**cmd-1 Calmodulin, Neurospora crassa [P61859]**

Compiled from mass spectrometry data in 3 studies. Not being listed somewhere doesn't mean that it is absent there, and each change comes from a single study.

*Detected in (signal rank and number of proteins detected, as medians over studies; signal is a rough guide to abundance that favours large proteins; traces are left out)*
  cultured cells: no. 520 of 3200 (2 studies, 240 to 810)
  conidia: no. 1800 of 3600 (1 study)
  mycelium: no. 1800 of 3600 (1 study)